**Molybdenum transport ATP-binding protein ModC, putative (SAOUHSC_02546) in Staphylococcus aureus**

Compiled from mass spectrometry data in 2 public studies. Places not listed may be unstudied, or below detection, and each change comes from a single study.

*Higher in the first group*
A549 cell infection environment vs TSB medium, in ciprofloxacin-resistant Staphylococcus aureus (strain NCTC 8325 background): 1.9-fold (n=3)
A549 cell infection environment vs TSB medium, in ciprofloxacin-sensitive Staphylococcus aureus (strain NCTC 8325 background): 2.2-fold (n=3)

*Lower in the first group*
monensin-resistant mutant 4 vs susceptible parent strain, in Staphylococcus aureus USA300 JE2 strains grown in Mueller-Hinton broth: 1.3-fold (n=2)